## PADI2, Protein-arginine deiminase, Macaca mulatta

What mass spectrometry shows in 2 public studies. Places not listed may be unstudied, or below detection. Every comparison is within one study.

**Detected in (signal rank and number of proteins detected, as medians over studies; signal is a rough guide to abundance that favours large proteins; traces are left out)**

• hypothalamus	no. 440 of 6100 (1 study)
• hippocampus	no. 480 of 5800 (1 study)
• skin of back	no. 540 of 5300 (1 study)
• supramarginal gyrus	no. 710 of 6200 (1 study)
• stomach	no. 900 of 6600 (1 study)
• frontal pole	no. 960 of 6000 (1 study)
• superior temporal gyrus	no. 1000 of 6000 (1 study)
• dorsolateral prefrontal cortex	no. 500 of 1100 (1 study)
• primary visual cortex	no. 650 of 1200 (1 study)
• entorhinal cortex	no. 730 of 1300 (1 study)
• liver	no. 1500 of 4900 (1 study)
• cecum	no. 1700 of 6500 (1 study)
• facial skin	no. 1400 of 3400 (1 study)
• pituitary gland	no. 2400 of 7200 (1 study)
• fallopian tube	no. 2600 of 6400 (1 study)
• spleen	no. 2900 of 6400 (1 study)
• lung	no. 3400 of 6200 (1 study)

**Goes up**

• frontal pole of the brain of female rhesus macaques | elderly (23-27 years) vs juvenile (3 years) | 1.6-fold (n=4)